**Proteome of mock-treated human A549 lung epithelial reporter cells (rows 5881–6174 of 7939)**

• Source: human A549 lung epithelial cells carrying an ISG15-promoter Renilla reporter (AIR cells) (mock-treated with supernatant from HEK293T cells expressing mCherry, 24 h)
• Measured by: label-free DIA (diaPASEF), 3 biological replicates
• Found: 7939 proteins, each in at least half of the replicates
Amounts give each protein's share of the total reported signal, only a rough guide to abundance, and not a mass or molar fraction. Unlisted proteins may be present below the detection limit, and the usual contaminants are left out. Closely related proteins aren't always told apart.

• CNOT11 CCR4-NOT transcription complex subunit 11	29 ppm
• TBC1D22A TBC1 domain family member 22A	29 ppm
• COL18A1 Collagen alpha-1(XVIII) chain	29 ppm
• CMTR2 Cap-specific mRNA (nucleoside-2'-O-)-methyltransferase 2	29 ppm
• CWC22 Pre-mRNA-splicing factor CWC22 homolog	29 ppm
• NEU1 Sialidase-1	29 ppm
• NRBP2 Nuclear receptor-binding protein 2	29 ppm
• MAP3K2 Mitogen-activated protein kinase kinase kinase 2	29 ppm
• GTSE1 G2 and S phase-expressed protein 1	29 ppm
• LIMK1 LIM domain kinase 1	29 ppm
• CNTROB Centrobin	29 ppm
• KIF20A Kinesin-like protein KIF20A	29 ppm
• TMEM68 DGAT1/2-independent enzyme synthesizing storage lipids	29 ppm
• SLC12A9 Solute carrier family 12 member 9	29 ppm
• RBM27 RNA-binding protein 27	29 ppm
• ENTPD5 Nucleoside diphosphate phosphatase ENTPD5	29 ppm
• WRN Bifunctional 3'-5' exonuclease/ATP-dependent helicase WRN	29 ppm
• SEC11C Signal peptidase complex catalytic subunit SEC11C	29 ppm
• CPQ Carboxypeptidase Q	29 ppm
• COL7A1 Collagen alpha-1(VII) chain	29 ppm
• ATP9A Probable phospholipid-transporting ATPase IIA	29 ppm
• RAD18 E3 ubiquitin-protein ligase RAD18	29 ppm
• TRIM23 E3 ubiquitin-protein ligase TRIM23	29 ppm
• CDC42EP3 Cdc42 effector protein 3	29 ppm
• HSPG2 Basement membrane-specific heparan sulfate proteoglycan core protein	29 ppm
• ARRB2 Beta-arrestin-2	29 ppm
• IFT70A Intraflagellar transport protein 70A	29 ppm
• MARK3 MAP/microtubule affinity-regulating kinase 3	29 ppm
• MTRF1 Peptide chain release factor 1, mitochondrial	29 ppm
• XPO6 Exportin-6	29 ppm
• TICRR Treslin	29 ppm
• PCDHAC2 Protocadherin alpha-C2	29 ppm
• SLX4IP Protein SLX4IP	29 ppm
• Y-FGCZCont00470	29 ppm
• PIK3C2B Phosphatidylinositol 4-phosphate 3-kinase C2 domain-containing subunit beta	29 ppm
• ITPKC Inositol-trisphosphate 3-kinase C	29 ppm
• FHL1 Four and a half LIM domains protein 1	29 ppm
• ESPL1 Separin	29 ppm
• SENP8 Sentrin-specific protease 8	29 ppm
• SPG11 Spatacsin	29 ppm
• ARHGEF11 Rho guanine nucleotide exchange factor 11	29 ppm
• ANGEL2 Protein angel homolog 2	29 ppm
• CNNM3 Metal transporter CNNM3	29 ppm
• PSMB10 Proteasome subunit beta type-10	29 ppm
• BSDC1 BSD domain-containing protein 1	29 ppm
• PEX19 Peroxisomal biogenesis factor 19	29 ppm
• TRAPPC6B Trafficking protein particle complex subunit 6B	29 ppm
• ARHGEF28 Rho guanine nucleotide exchange factor 28	29 ppm
• MECR Enoyl-[acyl-carrier-protein] reductase, mitochondrial	29 ppm
• ARHGEF18 Rho guanine nucleotide exchange factor 18	29 ppm
• GDAP2 Ganglioside-induced differentiation-associated protein 2	29 ppm
• OSTM1 Osteopetrosis-associated transmembrane protein 1	29 ppm
• TMEM132A Transmembrane protein 132A	29 ppm
• IP6K1 Inositol hexakisphosphate kinase 1	29 ppm
• MEA1 Male-enhanced antigen 1	29 ppm
• SAC3D1 SAC3 domain-containing protein 1	29 ppm
• PHF21A PHD finger protein 21A	29 ppm
• FANCA Fanconi anemia group A protein	29 ppm
• PDCD7 Programmed cell death protein 7	29 ppm
• NEURL4 Neuralized-like protein 4	29 ppm
• PMS2 Mismatch repair endonuclease PMS2	29 ppm
• VLDLR Very low-density lipoprotein receptor	29 ppm
• LRRC41 Leucine-rich repeat-containing protein 41	29 ppm
• FAT1 Protocadherin Fat 1	29 ppm
• RHOBTB3 Rho-related BTB domain-containing protein 3	29 ppm
• FIGNL1 Fidgetin-like protein 1	29 ppm
• FPGS Folylpolyglutamate synthase, mitochondrial	29 ppm
• KRAS GTPase KRas	29 ppm
• KCTD2 BTB/POZ domain-containing protein KCTD2	29 ppm
• CLEC16A Protein CLEC16A	29 ppm
• KIF1C Kinesin-like protein KIF1C	29 ppm
• SPIRE1 Protein spire homolog 1	29 ppm
• PPP1R3D Protein phosphatase 1 regulatory subunit 3D	29 ppm
• USP19 Ubiquitin carboxyl-terminal hydrolase 19	29 ppm
• BRCA1 Breast cancer type 1 susceptibility protein	29 ppm
• DUSP11 RNA/RNP complex-1-interacting phosphatase	29 ppm
• ATP2A3 Sarcoplasmic/endoplasmic reticulum calcium ATPase 3	29 ppm
• MYCBP2 E3 ubiquitin-protein ligase MYCBP2	29 ppm
• TTC4 Tetratricopeptide repeat protein 4	29 ppm
• CROCC Rootletin	29 ppm
• PLBD1 Phospholipase B-like 1	29 ppm
• CDH4 Cadherin-4	29 ppm
• HYPK Huntingtin-interacting protein K	29 ppm
• AGTPBP1 Cytosolic carboxypeptidase 1	29 ppm
• TBCK TBC domain-containing protein kinase-like protein	29 ppm
• BCLAF3 BCLAF1 and THRAP3 family member 3	29 ppm
• TRIM59 Tripartite motif-containing protein 59	29 ppm
• CAB39L Calcium-binding protein 39-like	29 ppm
• SIRT1 NAD-dependent protein deacetylase sirtuin-1	29 ppm
• INTS12 Integrator complex subunit 12	29 ppm
• RNF19A E3 ubiquitin-protein ligase RNF19A	29 ppm
• RAPGEF2 Rap guanine nucleotide exchange factor 2	29 ppm
• NDUFB4 NADH dehydrogenase [ubiquinone] 1 beta subcomplex subunit 4	29 ppm
• HACD4 Very-long-chain (3R)-3-hydroxyacyl-CoA dehydratase 4	29 ppm
• TAP1 Antigen peptide transporter 1	29 ppm
• KIN DNA/RNA-binding protein KIN17	29 ppm
• TM7SF2 Delta(14)-sterol reductase TM7SF2	29 ppm
• TARBP1 tRNA (guanosine(18)-2'-O)-methyltransferase TARBP1	29 ppm
• COBLL1 Cordon-bleu protein-like 1	29 ppm
• ST3GAL2 CMP-N-acetylneuraminate-beta-galactosamide-alpha-2,3-sialyltransferase 2	29 ppm
• SCD5 Stearoyl-CoA desaturase 5	29 ppm
• ARB2A Cotranscriptional regulator ARB2A	29 ppm
• HMGA2 High mobility group protein HMGI-C	29 ppm
• MPHOSPH6 M-phase phosphoprotein 6	29 ppm
• Y-FGCZCont00295	29 ppm
• PIK3CB Phosphatidylinositol 4,5-bisphosphate 3-kinase catalytic subunit beta isoform	29 ppm
• PHLDB1 Pleckstrin homology-like domain family B member 1	29 ppm
• ODF2 Outer dense fiber protein 2	29 ppm
• LRRC42 Leucine-rich repeat-containing protein 42	29 ppm
• DDX59 Probable ATP-dependent RNA helicase DDX59	29 ppm
• NUDCD1 NudC domain-containing protein 1	29 ppm
• ZMYM4 Zinc finger MYM-type protein 4	29 ppm
• TMUB2 Transmembrane and ubiquitin-like domain-containing protein 2	29 ppm
• APLP2 Amyloid beta precursor like protein 2	29 ppm
• RNASEH2B Ribonuclease H2 subunit B	29 ppm
• DNAJC22 DnaJ homolog subfamily C member 22	29 ppm
• PODXL Podocalyxin	29 ppm
• STBD1 Starch-binding domain-containing protein 1	29 ppm
• ZNF579 Zinc finger protein 579	29 ppm
• ZFC3H1 Zinc finger C3H1 domain-containing protein	29 ppm
• LMBRD1 Lysosomal cobalamin transport escort protein LMBD1	29 ppm
• UBXN6 UBX domain-containing protein 6	29 ppm
• TDP1 Tyrosyl-DNA phosphodiesterase 1	29 ppm
• ARL6IP4 ADP-ribosylation factor-like protein 6-interacting protein 4	29 ppm
• RABEPK Rab9 effector protein with kelch motifs	29 ppm
• NFIL3 Nuclear factor interleukin-3-regulated protein	29 ppm
• RNF31 E3 ubiquitin-protein ligase RNF31	29 ppm
• BAP1 Ubiquitin carboxyl-terminal hydrolase BAP1	29 ppm
• KANSL3 KAT8 regulatory NSL complex subunit 3	29 ppm
• TRPM7 Transient receptor potential cation channel subfamily M member 7	29 ppm
• POLR3K DNA-directed RNA polymerase III subunit RPC10	29 ppm
• CCND3 G1/S-specific cyclin-D3	29 ppm
• TUT7 Terminal uridylyltransferase 7	29 ppm
• SLFN11 Schlafen family member 11	29 ppm
• OSBPL10 Oxysterol-binding protein-related protein 10	28 ppm
• SEMA3C Semaphorin-3C	28 ppm
• ZBTB33 Transcriptional regulator Kaiso	28 ppm
• IFT122 Intraflagellar transport protein 122 homolog	28 ppm
• TRAPPC10 Trafficking protein particle complex subunit 10	28 ppm
• ZFYVE9 Zinc finger FYVE domain-containing protein 9	28 ppm
• CCDC92 Coiled-coil domain-containing protein 92	28 ppm
• SLC25A46 Mitochondrial outer membrane protein SLC25A46	28 ppm
• SRCAP Helicase SRCAP	28 ppm
• IRAK2 Interleukin-1 receptor-associated kinase-like 2	28 ppm
• SEC14L1 SEC14-like protein 1	28 ppm
• JADE3 Protein Jade-3	28 ppm
• RBL2 Retinoblastoma-like protein 2	28 ppm
• TSNARE1 t-SNARE domain-containing protein 1	28 ppm
• OTUD6B Deubiquitinase OTUD6B	28 ppm
• TEP1 Telomerase protein component 1	28 ppm
• ZDHHC12 Palmitoyltransferase ZDHHC12	28 ppm
• ABCA3 Phospholipid-transporting ATPase ABCA3	28 ppm
• KRIT1 Krev interaction trapped protein 1	28 ppm
• PHF8 Histone lysine demethylase PHF8	28 ppm
• MANBA Beta-mannosidase	28 ppm
• FAM3A Protein FAM3A	28 ppm
• ROBO1 Roundabout homolog 1	28 ppm
• KCTD18 BTB/POZ domain-containing protein KCTD18	28 ppm
• GFPT2 Glutamine--fructose-6-phosphate aminotransferase [isomerizing] 2	28 ppm
• CHID1 Chitinase domain-containing protein 1	28 ppm
• ABCD1 ATP-binding cassette sub-family D member 1	28 ppm
• FCGBP IgGFc-binding protein	28 ppm
• DCTN5 Dynactin subunit 5	28 ppm
• RAD51 DNA repair protein RAD51 homolog 1	28 ppm
• FUT8 Alpha-(1,6)-fucosyltransferase	28 ppm
• SASS6 Spindle assembly abnormal protein 6 homolog	28 ppm
• MLLT6 Protein AF-17	28 ppm
• PDSS1 All trans-polyprenyl-diphosphate synthase PDSS1	28 ppm
• CYP4F12 Cytochrome P450 4F12	28 ppm
• MGA MAX gene-associated protein	28 ppm
• SOS1 Son of sevenless homolog 1	28 ppm
• NEK1 Serine/threonine-protein kinase Nek1	28 ppm
• TENM3 Teneurin-3	28 ppm
• ANGEL1 Protein angel homolog 1	28 ppm
• TDRP Testis development-related protein	28 ppm
• NCAPG2 Condensin-2 complex subunit G2	28 ppm
• CCDC80 Coiled-coil domain-containing protein 80	28 ppm
• KATNAL1 Katanin p60 ATPase-containing subunit A-like 1	28 ppm
• HELB DNA helicase B	28 ppm
• PRODH Proline dehydrogenase 1, mitochondrial	28 ppm
• FAM83D Protein FAM83D	28 ppm
• ALG10B Dol-P-Glc:Glc(2)Man(9)GlcNAc(2)-PP-Dol alpha-1,2-glucosyltransferase	28 ppm
• OBSL1 Obscurin-like protein 1	28 ppm
• FAM32A Protein FAM32A	28 ppm
• CCZ1B Vacuolar fusion protein CCZ1 homolog B	28 ppm
• RAB11FIP2 Rab11 family-interacting protein 2	28 ppm
• RIOK1 Serine/threonine-protein kinase RIO1	28 ppm
• ICE1 Little elongation complex subunit 1	28 ppm
• LRP4 Low-density lipoprotein receptor-related protein 4	28 ppm
• WDR24 GATOR2 complex protein WDR24	28 ppm
• POLG2 DNA polymerase subunit gamma-2	28 ppm
• ACVR1B Activin receptor type-1B	28 ppm
• KLHL36 Kelch-like protein 36	28 ppm
• MIF4GD MIF4G domain-containing protein	28 ppm
• CSGALNACT1 Chondroitin sulfate N-acetylgalactosaminyltransferase 1	28 ppm
• LRP5 Low-density lipoprotein receptor-related protein 5	28 ppm
• AEBP2 Zinc finger protein AEBP2	28 ppm
• VPS54 Vacuolar protein sorting-associated protein 54	28 ppm
• NDRG4 Protein NDRG4	28 ppm
• REPS1 RalBP1-associated Eps domain-containing protein 1	28 ppm
• FAM241A Uncharacterized protein FAM241A	28 ppm
• AJUBA LIM domain-containing protein ajuba	28 ppm
• MTX3 Metaxin-3	28 ppm
• CDC7 Cell division cycle 7-related protein kinase	28 ppm
• TLE3 Transducin-like enhancer protein 3	28 ppm
• PPP1R35 Protein phosphatase 1 regulatory subunit 35	28 ppm
• STK10 Serine/threonine-protein kinase 10	28 ppm
• HAUS3 HAUS augmin-like complex subunit 3	28 ppm
• AFF1 AF4/FMR2 family member 1	28 ppm
• GTF3C6 General transcription factor 3C polypeptide 6	28 ppm
• TCIRG1 V-type proton ATPase 116 kDa subunit a 3	28 ppm
• ERLEC1 Endoplasmic reticulum lectin 1	28 ppm
• MAN2B2 Epididymis-specific alpha-mannosidase	28 ppm
• TPCN1 Two pore channel protein 1	28 ppm
• PRSS23 Serine protease 23	28 ppm
• TIA1 Cytotoxic granule associated RNA binding protein TIA1	28 ppm
• TAF1 Transcription initiation factor TFIID subunit 1	28 ppm
• DIP2C Disco-interacting protein 2 homolog C	28 ppm
• SMAD6 Mothers against decapentaplegic homolog 6	28 ppm
• ATF6B Cyclic AMP-dependent transcription factor ATF-6 beta	28 ppm
• PHF3 PHD finger protein 3	28 ppm
• SPTY2D1 Protein SPT2 homolog	28 ppm
• CCDC91 Coiled-coil domain-containing protein 91	28 ppm
• DOCK9 Dedicator of cytokinesis protein 9	28 ppm
• MLXIP MLX-interacting protein	28 ppm
• WDR7 WD repeat-containing protein 7	28 ppm
• AZGP1 Zinc-alpha-2-glycoprotein	28 ppm
• ZNF691 Zinc finger protein 691	28 ppm
• TRAF4 TNF receptor-associated factor 4	28 ppm
• SOCS6 Suppressor of cytokine signaling 6	28 ppm
• PHRF1 PHD and RING finger domain-containing protein 1	28 ppm
• ANKIB1 Ankyrin repeat and IBR domain-containing protein 1	28 ppm
• ZC3H18 Zinc finger CCCH domain-containing protein 18	28 ppm
• POC5 Centrosomal protein POC5	28 ppm
• SLX4 Structure-specific endonuclease subunit SLX4	28 ppm
• CDCA2 Cell division cycle-associated protein 2	28 ppm
• ATP6V1C1 V-type proton ATPase subunit C 1	28 ppm
• ARHGEF16 Rho guanine nucleotide exchange factor 16	28 ppm
• ATF6 Cyclic AMP-dependent transcription factor ATF-6 alpha	28 ppm
• IRAK4 Interleukin-1 receptor-associated kinase 4	28 ppm
• DYRK1B Dual specificity tyrosine-phosphorylation-regulated kinase 1B	28 ppm
• EPC2 Enhancer of polycomb homolog 2	28 ppm
• CPNE7 Copine-7	27 ppm
• DCAF11 DDB1- and CUL4-associated factor 11	27 ppm
• POLL DNA polymerase lambda	27 ppm
• CCDC50 Coiled-coil domain-containing protein 50	27 ppm
• THUMPD2 U6 snRNA (guanine-N(2))-methyltransferase THUMPD2	27 ppm
• ZNF318 Zinc finger protein 318	27 ppm
• PLEKHG4 Puratrophin-1	27 ppm
• RIOX1 Ribosomal oxygenase 1	27 ppm
• USP16 Ubiquitin carboxyl-terminal hydrolase 16	27 ppm
• ABTB2 Ankyrin repeat and BTB/POZ domain-containing protein 2	27 ppm
• SETD1B Histone-lysine N-methyltransferase SETD1B	27 ppm
• Y-FGCZCont00468	27 ppm
• SAMHD1 Deoxynucleoside triphosphate triphosphohydrolase SAMHD1	27 ppm
• IQSEC2 IQ motif and SEC7 domain-containing protein 2	27 ppm
• INCENP Inner centromere protein	27 ppm
• NDUFB8 NADH dehydrogenase [ubiquinone] 1 beta subcomplex subunit 8, mitochondrial	27 ppm
• CXorf38 Uncharacterized protein CXorf38	27 ppm
• RNF123 E3 ubiquitin-protein ligase RNF123	27 ppm
• Y-FGCZCont00306	27 ppm
• TYSND1 Peroxisomal leader peptide-processing protease	27 ppm
• SLC39A11 Zinc transporter ZIP11	27 ppm
• INPP5F Phosphatidylinositide phosphatase SAC2	27 ppm
• ZDHHC5 Palmitoyltransferase ZDHHC5	27 ppm
• ZBTB10 Zinc finger and BTB domain-containing protein 10	27 ppm
• SLC38A10 Solute carrier family 38 member 10	27 ppm
• OCRL Inositol polyphosphate 5-phosphatase OCRL	27 ppm
• CTC1 CST complex subunit CTC1	27 ppm
• ALKBH2 DNA oxidative demethylase ALKBH2	27 ppm
• SLC25A28 Mitoferrin-2	27 ppm
• CDCA7L Cell division cycle-associated 7-like protein	27 ppm
• SZT2 KICSTOR complex protein SZT2	27 ppm
• ZBTB40 Zinc finger and BTB domain-containing protein 40	27 ppm
• NHS Actin remodeling regulator NHS	27 ppm
• NCDN Neurochondrin	27 ppm
• ATP11C Phospholipid-transporting ATPase IG	27 ppm
• FBXL4 F-box/LRR-repeat protein 4	27 ppm
• ZNF768 Zinc finger protein 768	27 ppm
• CIZ1 Cip1-interacting zinc finger protein	27 ppm
• ADSS1 Adenylosuccinate synthetase isozyme 1	27 ppm
• SCAPER S phase cyclin A-associated protein in the endoplasmic reticulum	27 ppm
• ZNF687 Zinc finger protein 687	27 ppm
• GRIP1 Glutamate receptor-interacting protein 1	27 ppm
• SEL1L3 Protein sel-1 homolog 3	27 ppm
• CLCN6 H(+)/Cl(-) exchange transporter 6	27 ppm
• ECSIT Evolutionarily conserved signaling intermediate in Toll pathway, mitochondrial	27 ppm
• PHLDB2 Pleckstrin homology-like domain family B member 2	27 ppm
• LONRF2 LON peptidase N-terminal domain and RING finger protein 2	27 ppm
• CEP97 Centrosomal protein of 97 kDa	27 ppm
• WDR35 WD repeat-containing protein 35	27 ppm
• EPS8L3 Epidermal growth factor receptor kinase substrate 8-like protein 3	27 ppm
• KDM8 Bifunctional peptidase and arginyl-hydroxylase JMJD5	27 ppm
• CDT1 DNA replication factor Cdt1	27 ppm